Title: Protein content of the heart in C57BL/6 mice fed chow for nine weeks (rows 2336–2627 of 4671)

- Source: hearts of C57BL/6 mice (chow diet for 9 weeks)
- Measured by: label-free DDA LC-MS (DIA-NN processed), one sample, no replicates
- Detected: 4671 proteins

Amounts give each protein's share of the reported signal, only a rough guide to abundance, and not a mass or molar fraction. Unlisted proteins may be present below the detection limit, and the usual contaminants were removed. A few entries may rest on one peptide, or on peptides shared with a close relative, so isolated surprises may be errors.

Rank	Symbol	Accession	Name	Share (ppm)
2336	Kpna6/Kpna1	O35345	Importin subunit alpha-7	0.6
2337	Tmx1	Q8VBT0	Thioredoxin-related transmembrane protein 1	0.6
2338	St6galnac1	Q9QZ39	Alpha-N-acetylgalactosaminide alpha-2,6-sialyltransferase 1	0.6
2339	Cd9	P40240	CD9 antigen	0.6
2340	Lgalsl	Q8VED9	Galectin-related protein	0.6
2341	Rab39a/Rab6b/Rab6a	Q8BHD0	Ras-related protein Rab-39A	0.6
2342	Cul2	Q9D4H8	Cullin-2	0.6
2343	Rab9a	Q9R0M6	Ras-related protein Rab-9A	0.6
2344	Mfap2	P55002	Microfibrillar-associated protein 2	0.59
2345	Idi1	P58044	Isopentenyl-diphosphate Delta-isomerase 1	0.59
2346	Lims2/Lims1	Q91XD2	LIM and senescent cell antigen-like-containing domain protein 2	0.59
2347	Nup62	Q63850	Nuclear pore glycoprotein p62	0.59
2348	Pet117	P0DJF2	Protein PET117 homolog, mitochondrial	0.59
2349	Lima1	Q9ERG0	LIM domain and actin-binding protein 1	0.59
2350	Dguok	Q9QX60	Deoxyguanosine kinase, mitochondrial	0.59
2351	Saa4	P31532	Serum amyloid A-4 protein	0.59
2352	Atp6v1e2/Atp6v1e1	Q9D593	V-type proton ATPase subunit E 2	0.59
2353	Arcn1	Q5XJY5	Coatomer subunit delta	0.59
2354	Snrpe	P62305	Small nuclear ribonucleoprotein E	0.59
2355	Rmdn3	Q3UJU9	Regulator of microtubule dynamics protein 3	0.59
2356	C4bpa	P08607	C4b-binding protein	0.59
2357	Tmed9	Q99KF1	Transmembrane emp24 domain-containing protein 9	0.59
2358	Mcrip2	Q9CQB2	MAPK regulated corepressor interacting protein 2	0.58
2359	Synrg	Q5SV85	Synergin gamma	0.58
2360	Tmem14c	Q9CQN6	Transmembrane protein 14C	0.58
2361	Itgb1bp2	Q9R000	Integrin beta-1-binding protein 2	0.58
2362	Vwa1	Q8R2Z5	von Willebrand factor A domain-containing protein 1	0.58
2363	Tnfaip8	Q921Z5	Tumor necrosis factor alpha-induced protein 8	0.58
2364	Plbd2	Q3TCN2	Putative phospholipase B-like 2	0.58
2365	Spata31f1b/Spata31f1d/Spata31f1c	C0HKD1	Spermatogenesis-associated protein 31F1B	0.58
2366	Uvrag	Q8K245	UV radiation resistance-associated protein	0.57
2367	Hgs	Q99LI8	Hepatocyte growth factor-regulated tyrosine kinase substrate	0.57
2368	Ppcs	Q8VDG5	Phosphopantothenate--cysteine ligase	0.57
2369	U2surp	Q6NV83	U2 snRNP-associated SURP motif-containing protein	0.57
2370	Tmed2	Q9R0Q3	Transmembrane emp24 domain-containing protein 2	0.57
2371	Surf4	Q64310	Surfeit locus protein 4	0.57
2372	Ca4	Q64444	Carbonic anhydrase 4	0.57
2373	Cul5	Q9D5V5	Cullin-5	0.56
2374	Dusp23	Q6NT99	Dual specificity protein phosphatase 23	0.56
2375	Hp	Q61646	Haptoglobin	0.56
2376	Tecrl	Q8BFZ1	Trans-2,3-enoyl-CoA reductase-like	0.56
2377	Yap1	P46938	Transcriptional coactivator YAP1	0.55
2378	Stat1	P42225	Signal transducer and activator of transcription 1	0.55
2379	Arpc1b	Q9WV32	Actin-related protein 2/3 complex subunit 1B	0.55
2380	Lemd2	Q6DVA0	LEM domain-containing protein 2	0.55
2381	Fbxo40	P62932	F-box only protein 40	0.55
2382	Ppp2r2d/Ppp2r2a/Ppp2r2b	Q925E7	Serine/threonine-protein phosphatase 2A 55 kDa regulatory subunit B delta isoform	0.55
2383	Map3k20	Q9ESL4	Mitogen-activated protein kinase kinase kinase 20	0.55
2384	Triobp	Q99KW3	TRIO and F-actin-binding protein	0.55
2385	C8g	Q8VCG4	Complement component C8 gamma chain	0.55
2386	Itga5	P11688	Integrin alpha-5	0.54
2387	Pfkfb2	P70265	6-phosphofructo-2-kinase/fructose-2,6-bisphosphatase 2	0.54
2388	Ahsp	Q9CY02	Alpha-hemoglobin-stabilizing protein	0.54
2389	Mrpl3	Q99N95	Large ribosomal subunit protein uL3m	0.54
2390	Pxmp2	P42925	Peroxisomal membrane protein 2	0.54
2391	Lamtor3	O88653	Ragulator complex protein LAMTOR3	0.54
2392	Nudt5	Q9JKX6	ADP-sugar pyrophosphatase	0.54
2393	Oxa1l	Q8BGA9	Mitochondrial inner membrane protein OXA1L	0.53
2394	Snx6	Q6P8X1	Sorting nexin-6	0.53
2395	Mrpl53	Q9D1H8	Large ribosomal subunit protein mL53	0.53
2396	Mrps25	Q9D125	Small ribosomal subunit protein mS25	0.53
2397	Mrpl15	Q9CPR5	Large ribosomal subunit protein uL15m	0.53
2398	Bicd2	Q921C5	Protein bicaudal D homolog 2	0.53
2399	Entpd2	O55026	Ectonucleoside triphosphate diphosphohydrolase 2	0.52
2400	Dnajc11	Q5U458	DnaJ homolog subfamily C member 11	0.52
2401	Dynll1	P63168	Dynein light chain 1, cytoplasmic	0.52
2402	Prkag1	O54950	5'-AMP-activated protein kinase subunit gamma-1	0.52
2403	Mcfd2	Q8K5B2	Multiple coagulation factor deficiency protein 2 homolog	0.52
2404	Nomo1	Q6GQT9	BOS complex subunit NOMO1	0.52
2405	Thrap3	Q569Z6	Thyroid hormone receptor-associated protein 3	0.52
2406	Ifi35	Q9D8C4	Interferon-induced 35 kDa protein homolog	0.52
2407	Erc1	Q99MI1	ELKS/Rab6-interacting/CAST family member 1	0.52
2408	Csde1	Q91W50	Cold shock domain-containing protein E1	0.52
2409	Dcakd	Q8BHC4	Dephospho-CoA kinase domain-containing protein	0.52
2410	Tmem11	Q8BK08	Transmembrane protein 11, mitochondrial	0.52
2411	Septin8/Septin11	Q8CHH9	Septin-8	0.52
2412	Csnk2b	P67871	Casein kinase II subunit beta	0.52
2413	Pnpla8	Q8K1N1	Calcium-independent phospholipase A2-gamma	0.52
2414	Shmt1/Shmt2	P50431	Serine hydroxymethyltransferase, cytosolic	0.52
2415	Eng	Q63961	Endoglin	0.52
2416	Ube2f	Q9CY34	NEDD8-conjugating enzyme UBE2F	0.51
2417	Ankfy1	Q810B6	Rabankyrin-5	0.51
2418	Mrpl11	Q9CQF0	Large ribosomal subunit protein uL11m	0.51
2419	Eif5b	Q05D44	Eukaryotic translation initiation factor 5B	0.51
2420	Eif4g3/Eif4g1	Q80XI3	Eukaryotic translation initiation factor 4 gamma 3	0.51
2421	Pdcd10	Q8VE70	Programmed cell death protein 10	0.51
2422	Lztfl1	Q9JHQ5	Leucine zipper transcription factor-like protein 1	0.51
2423	Nolc1	E9Q5C9	Nucleolar and coiled-body phosphoprotein 1	0.51
2424	Apod	P51910	Apolipoprotein D	0.5
2425	Ppm1f	Q8CGA0	Protein phosphatase 1F	0.5
2426	Ccdc47	Q9D024	PAT complex subunit CCDC47	0.5
2427	Lgmn	O89017	Legumain	0.5
2428	Timm22	Q9CQ85	Mitochondrial import inner membrane translocase subunit Tim22	0.5
2429	Cenpv	Q9CXS4	Centromere protein V	0.5
2430	Pfn2	Q9JJV2	Profilin-2	0.5
2431	Gspt1	Q8R050	Eukaryotic peptide chain release factor GTP-binding subunit ERF3A	0.5
2432	Ilf2	Q9CXY6	Interleukin enhancer-binding factor 2	0.5
2433	Mapk15	Q80Y86	Mitogen-activated protein kinase 15	0.49
2434	Hint3	Q9CPS6	Adenosine 5'-monophosphoramidase HINT3	0.49
2435	Faf1	P54731	FAS-associated factor 1	0.49
2436	Mrpl23	O35972	Large ribosomal subunit protein uL23m	0.49
2437	Psmd14	O35593	26S proteasome non-ATPase regulatory subunit 14	0.49
2438	Chordc1	Q9D1P4	Cysteine and histidine-rich domain-containing protein 1	0.49
2439	Coasy	Q9DBL7	Bifunctional coenzyme A synthase	0.49
2440	Fn3krp	Q8K274	Ketosamine-3-kinase	0.49
2441	Ube2h	P62257	Ubiquitin-conjugating enzyme E2 H	0.49
2442	Ccdc88c	Q6VGS5	Protein Daple	0.49
2443	Tnni3k	Q5GIG6	Serine/threonine-protein kinase TNNI3K	0.48
2444	Ahcyl1/Ahcyl2	Q80SW1	S-adenosylhomocysteine hydrolase-like protein 1	0.48
2445	Sec13	Q9D1M0	Protein SEC13 homolog	0.48
2446	Krt8	P11679	Keratin, type II cytoskeletal 8	0.48
2447	Rbm14	Q8C2Q3	RNA-binding protein 14	0.48
2448	Ctsh	P49935	Pro-cathepsin H	0.48
2449	Arhgap31	A6X8Z5	Rho GTPase-activating protein 31	0.48
2450	Inppl1	Q6P549	Phosphatidylinositol 3,4,5-trisphosphate 5-phosphatase 2	0.48
2451	Cd59a	O55186	CD59A glycoprotein	0.47
2452	Eif1ax	Q8BMJ3	Eukaryotic translation initiation factor 1A, X-chromosomal	0.47
2453	Cryl1	Q99KP3	Lambda-crystallin homolog	0.47
2454	Ttc1	Q91Z38	Tetratricopeptide repeat protein 1	0.47
2455	Klc4	Q9DBS5	Kinesin light chain 4	0.47
2456	Serpina3g/Serpina3n	Q5I2A0	Serine protease inhibitor A3G	0.47
2457	Ubfd1	Q78JW9	Ubiquitin domain-containing protein UBFD1	0.47
2458	Scrn1	Q9CZC8	Secernin-1	0.46
2459	Inpp5f	Q8CDA1	Phosphatidylinositide phosphatase SAC2	0.46
2460	Mxra7	Q9CZH7	Matrix-remodeling-associated protein 7	0.46
2461	Syne3	Q4FZC9	Nesprin-3	0.46
2462	Gaa	P70699	Lysosomal alpha-glucosidase	0.46
2463	Epn3/Epn1	Q91W69	Epsin-3	0.46
2464	Rap1b	Q99JI6	Ras-related protein Rap-1b	0.46
2465	Pals2	Q9JLB0	Protein PALS2	0.46
2466	Sirt2	Q8VDQ8	NAD-dependent protein deacetylase sirtuin-2	0.45
2467	Dr1	Q91WV0	Protein Dr1	0.45
2468	Zc3h15	Q3TIV5	Zinc finger CCCH domain-containing protein 15	0.45
2469	Parl	Q5XJY4	Presenilin-associated rhomboid-like protein, mitochondrial	0.45
2470	Hdgfl2	Q3UMU9	Hepatoma-derived growth factor-related protein 2	0.45
2471	Cab39l/Cab39	Q9DB16	Calcium-binding protein 39-like	0.45
2472	Nono	Q99K48	Non-POU domain-containing octamer-binding protein	0.45
2473	Slc25a18/Slc25a22	Q9DB41	Mitochondrial glutamate carrier 2	0.45
2474	Mrps15	Q9DC71	Small ribosomal subunit protein uS15m	0.45
2475	Tmx2	Q9D710	Thioredoxin-related transmembrane protein 2	0.45
2476	Tomm34	Q9CYG7	Mitochondrial import receptor subunit TOM34	0.45
2477	Ank3	G5E8K5	Ankyrin-3	0.45
2478	Hist2h2aa1/H2ac21/H2ac20	Q6GSS7	Histone H2A type 2-A	0.45
2479	Trmu	Q9DAT5	Mitochondrial tRNA-specific 2-thiouridylase 1	0.44
2480	Gdf2/Bmp10	Q9WV56	Growth/differentiation factor 2	0.44
2481	Rhoc	Q62159	Rho-related GTP-binding protein RhoC	0.44
2482	Lsm4	Q9QXA5	U6 snRNA-associated Sm-like protein LSm4	0.44
2483	Mrps35	Q8BJZ4	Small ribosomal subunit protein mS35	0.44
2484	Arl8b	Q9CQW2	ADP-ribosylation factor-like protein 8B	0.44
2485	Syngr2	O55101	Synaptogyrin-2	0.44
2486	Cdc42ep1	Q91W92	Cdc42 effector protein 1	0.44
2487	Inpp5a	Q7TNC9	Inositol polyphosphate-5-phosphatase A	0.44
2488	Ppp6r1	Q7TSI3	Serine/threonine-protein phosphatase 6 regulatory subunit 1	0.44
2489	Dlg4/Dlg2	Q62108	Disks large homolog 4	0.43
2490	A2ml1	Q3UU35	Alpha-2-macroglobulin-like protein 1	0.43
2491	Atxn2l	Q7TQH0	Ataxin-2-like protein	0.43
2492	Prx	O55103	Periaxin	0.43
2493	Herc2	Q4U2R1	E3 ubiquitin-protein ligase HERC2	0.43
2494	Gng10	Q9CXP8	Guanine nucleotide-binding protein G(I)/G(S)/G(O) subunit gamma-10	0.43
2495	Mlf2	Q99KX1	Myeloid leukemia factor 2	0.43
2496	Prkdc	P97313	DNA-dependent protein kinase catalytic subunit	0.43
2497	Myo9b	Q9QY06	Unconventional myosin-IXb	0.42
2498	Zfand6	Q9DCH6	AN1-type zinc finger protein 6	0.42
2499	Agfg1	Q8K2K6	Arf-GAP domain and FG repeat-containing protein 1	0.42
2500	Snu13	Q9D0T1	NHP2-like protein 1	0.42
2501	Runx1	Q03347	Runt-related transcription factor 1	0.42
2502	Cpne1	Q8C166	Copine-1	0.41
2503	Lactb	Q9EP89	Serine beta-lactamase-like protein LACTB, mitochondrial	0.41
2504	Rasip1	Q3U0S6	Ras-interacting protein 1	0.41
2505	Acat2	Q8CAY6	Acetyl-CoA acetyltransferase, cytosolic	0.41
2506	Dcun1d1	Q9QZ73	DCN1-like protein 1	0.41
2507	Serpina3a/Serpina3n	Q6P4P1	Serine protease inhibitor A3A	0.41
2508	Cd163	Q2VLH6	Scavenger receptor cysteine-rich type 1 protein M130	0.41
2509	Itm2b	O89051	Integral membrane protein 2B	0.41
2510	Ucp3	P56501	Putative mitochondrial transporter UCP3	0.41
2511	Myh8	P13542	Myosin-8	0.41
2512	Rcc1	Q8VE37	Regulator of chromosome condensation	0.41
2513	Rwdd4	Q9CPR1	RWD domain-containing protein 4	0.41
2514	Nudt19	P11930	Acyl-coenzyme A diphosphatase NUDT19	0.41
2515	Chmp5	Q9D7S9	Charged multivesicular body protein 5	0.4
2516	Pter	Q60866	N-acetyltaurine hydrolase	0.4
2517	Mrpl54	Q9CPW3	Large ribosomal subunit protein mL54	0.4
2518	Tmem186	Q9CR76	Transmembrane protein 186	0.4
2519	Tmed5	Q9CXE7	Transmembrane emp24 domain-containing protein 5	0.4
2520	Vwf	Q8CIZ8	von Willebrand factor	0.4
2521	Ppp2r1b	Q7TNP2	Serine/threonine-protein phosphatase 2A 65 kDa regulatory subunit A beta isoform	0.4
2522	Cpsf1	Q9EPU4	Cleavage and polyadenylation specificity factor subunit 1	0.4
2523	Nmt2/Nmt1	O70311	Glycylpeptide N-tetradecanoyltransferase 2	0.4
2524	Psme4	Q5SSW2	Proteasome activator complex subunit 4	0.4
2525	Mrps26	Q80ZS3	Small ribosomal subunit protein mS26	0.4
2526	Ctbp2/Ctbp1	P56546	C-terminal-binding protein 2	0.4
2527	Znrd2	P56873	Protein ZNRD2	0.4
2528	Sco2	Q8VCL2	Protein SCO2 homolog, mitochondrial	0.39
2529	Nploc4	P60670	Nuclear protein localization protein 4 homolog	0.39
2530	Lrrn4	P59383	Leucine-rich repeat neuronal protein 4	0.39
2531	Thrsp	Q62264	Thyroid hormone-inducible hepatic protein	0.39
2532	Npr3	P70180	Atrial natriuretic peptide receptor 3	0.39
2533	Dlg2/Dlg3/Dlg1	Q91XM9	Disks large homolog 2	0.38
2534	Map3k3/Map3k2	Q61084	Mitogen-activated protein kinase kinase kinase 3	0.38
2535	Lsm7	Q9CQQ8	U6 snRNA-associated Sm-like protein LSm7	0.38
2536	Septin11	Q8C1B7	Septin-11	0.38
2537	Skor2	A7M7C7	SKI family transcriptional corepressor 2	0.38
2538	Tm9sf2	P58021	Transmembrane 9 superfamily member 2	0.38
2539	Slc8a2	Q8K596	Sodium/calcium exchanger 2	0.38
2540	Crygd/Cryga/Crygf/…	P04342	Gamma-crystallin D	0.38
2541	F13b	Q07968	Coagulation factor XIII B chain	0.38
2542	Snrpa1	P57784	U2 small nuclear ribonucleoprotein A'	0.38
2543	Krt18/Krt19	P05784	Keratin, type I cytoskeletal 18	0.38
2544	Cpe	Q00493	Carboxypeptidase E	0.38
2545	Ppp1r1b	Q60829	Protein phosphatase 1 regulatory subunit 1B	0.37
2546	Cox15	Q8BJ03	Heme A synthase COX15	0.37
2547	Rilpl1	Q9JJC6	RILP-like protein 1	0.37
2548	Rnf123	Q5XPI3	E3 ubiquitin-protein ligase RNF123	0.37
2549	Vamp5	Q9Z2P8	Vesicle-associated membrane protein 5	0.37
2550	Dnajc5	P60904	DnaJ homolog subfamily C member 5	0.37
2551	Them4	Q3UUI3	Acyl-coenzyme A thioesterase THEM4	0.37
2552	Fscn1	Q61553	Fascin	0.37
2553	Nucks1	Q80XU3	Nuclear ubiquitous casein and cyclin-dependent kinase substrate 1	0.37
2554	Bcs1l	Q9CZP5	Mitochondrial chaperone BCS1	0.37
2555	Eif1a/Eif1ax	Q60872	Eukaryotic translation initiation factor 1A	0.37
2556	Ube2z	Q3UE37	Ubiquitin-conjugating enzyme E2 Z	0.36
2557	Nt5dc3	Q3UHB1	5'-nucleotidase domain-containing protein 3	0.36
2558	Snf8	Q9CZ28	Vacuolar-sorting protein SNF8	0.36
2559	Art1	Q60935	GPI-linked NAD(P)(+)--arginine ADP-ribosyltransferase 1	0.36
2560	Tsg101	Q61187	Tumor susceptibility gene 101 protein	0.36
2561	Cstb	Q62426	Cystatin-B	0.36
2562	Myadm	O35682	Myeloid-associated differentiation marker	0.36
2563	Fyb2	A2A995	FYN-binding protein 2	0.36
2564	Dhrs7	Q9CXR1	Dehydrogenase/reductase SDR family member 7	0.36
2565	Nutm1	Q8BHP2	NUT family member 1	0.36
2566	Eif3k	Q9DBZ5	Eukaryotic translation initiation factor 3 subunit K	0.36
2567	Map1b	P14873	Microtubule-associated protein 1B	0.36
2568	Nt5c3b	Q3UFY7	7-methylguanosine phosphate-specific 5'-nucleotidase	0.36
2569	Lrrcc1	Q69ZB0	Leucine-rich repeat and coiled-coil domain-containing protein 1	0.36
2570	Bloc1s4	Q8VED2	Biogenesis of lysosome-related organelles complex 1 subunit 4	0.35
2571	Aldh1l2	Q8K009	Mitochondrial 10-formyltetrahydrofolate dehydrogenase	0.35
2572	D3Ertd751e	Q8BGN2	UPF0462 protein C4orf33 homolog	0.35
2573	Sacs	Q9JLC8	Sacsin	0.35
2574	Zbtb41	Q811F1	Zinc finger and BTB domain-containing protein 41	0.35
2575	Prmt1	Q9JIF0	Protein arginine N-methyltransferase 1	0.35
2576	Bcap29	Q61334	B-cell receptor-associated protein 29	0.35
2577	G6pd2/G6pdx	P97324	Glucose-6-phosphate 1-dehydrogenase 2	0.35
2578	Ube3a	O08759	Ubiquitin-protein ligase E3A	0.35
2579	Scamp3	O35609	Secretory carrier-associated membrane protein 3	0.35
2580	Coq4	Q8BGB8	Ubiquinone biosynthesis protein COQ4 homolog, mitochondrial	0.35
2581	Rps27l/Rps27	Q6ZWY3	Small ribosomal subunit protein eS27-like	0.35
2582	Stat3	P42227	Signal transducer and activator of transcription 3	0.35
2583	Itpr1	P11881	Inositol 1,4,5-trisphosphate-gated calcium channel ITPR1	0.35
2584	Mss51	Q9D5Z5	Putative protein MSS51 homolog, mitochondrial	0.35
2585	Mcpt4	P21812	Mast cell protease 4	0.35
2586	Tmod2	Q9JKK7	Tropomodulin-2	0.34
2587	Pdha2	P35487	Pyruvate dehydrogenase E1 component subunit alpha, testis-specific form, mitochondrial	0.34
2588	Coa5	Q99M07	Cytochrome c oxidase assembly factor 5	0.34
2589	Bnip1	Q6QD59	Vesicle transport protein SEC20	0.34
2590	Cops6	O88545	COP9 signalosome complex subunit 6	0.34
2591	Cdc34	Q8CFI2	Ubiquitin-conjugating enzyme E2 R1	0.34
2592	Vps4b	P46467	Vacuolar protein sorting-associated protein 4B	0.34
2593	Vps26b	Q8C0E2	Vacuolar protein sorting-associated protein 26B	0.34
2594	Uchl5	Q9WUP7	Ubiquitin carboxyl-terminal hydrolase isozyme L5	0.34
2595	Igbp1b/Igbp1	Q9QZ29	Immunoglobulin-binding protein 1b	0.34
2596	Arfgap2	Q99K28	ADP-ribosylation factor GTPase-activating protein 2	0.34
2597	Mrpl47	Q8K2Y7	Large ribosomal subunit protein uL29m	0.34
2598	Szt2	A2A9C3	KICSTOR complex protein SZT2	0.34
2599	Smpd2	O70572	Sphingomyelin phosphodiesterase 2	0.34
2600	Cdipt	Q8VDP6	CDP-diacylglycerol--inositol 3-phosphatidyltransferase	0.34
2601	Ankrd23	Q812A3	Ankyrin repeat domain-containing protein 23	0.33
2602	Dab2ip	Q3UHC7	Disabled homolog 2-interacting protein	0.33
2603	Bclaf1	Q8K019	Bcl-2-associated transcription factor 1	0.33
2604	Lancl2	Q9JJK2	LanC-like protein 2	0.33
2605	Jpt2	Q6PGH2	Jupiter microtubule associated homolog 2	0.33
2606	Map1lc3b	Q9CQV6	Microtubule-associated protein 1 light chain 3 beta	0.33
2607	Ppic	P30412	Peptidyl-prolyl cis-trans isomerase C	0.33
2608	Baiap3	Q80TT2	BAI1-associated protein 3	0.33
2609	Sae1	Q9R1T2	SUMO-activating enzyme subunit 1	0.33
2610	Ndel1/Nde1	Q9ERR1	Nuclear distribution protein nudE-like 1	0.33
2611	Pcna	P17918	Proliferating cell nuclear antigen	0.33
2612	Mrpl14	Q9D1I6	Large ribosomal subunit protein uL14m	0.33
2613	Gpr149	Q3UVY1	Probable G-protein coupled receptor 149	0.33
2614	Bzw1/Bzw2	Q9CQC6	eIF5-mimic protein 2	0.33
2615	Vps28	Q9D1C8	Vacuolar protein sorting-associated protein 28 homolog	0.33
2616	Mfn2/Mfn1	Q80U63	Mitofusin-2	0.33
2617	Srrm2	Q8BTI8	Serine/arginine repetitive matrix protein 2	0.33
2618	Tjp2	Q9Z0U1	Tight junction protein 2	0.33
2619	Nasp	Q99MD9	Nuclear autoantigenic sperm protein	0.33
2620	Ube2l6	Q9QZU9	Ubiquitin/ISG15-conjugating enzyme E2 L6	0.32
2621	Copg1	Q9QZE5	Coatomer subunit gamma-1	0.32
2622	Pdlim7	Q3TJD7	PDZ and LIM domain protein 7	0.32
2623	Ceacam1	P31809	Cell adhesion molecule CEACAM1	0.32
2624	Dcun1d2	Q8BZJ7	DCN1-like protein 2	0.32
2625	Mrps14	Q9CR88	Small ribosomal subunit protein uS14m	0.32
2626	Tars2	Q3UQ84	Threonine--tRNA ligase, mitochondrial	0.32
2627	Mapkapk2/Mapkapk3	P49138	MAP kinase-activated protein kinase 2	0.32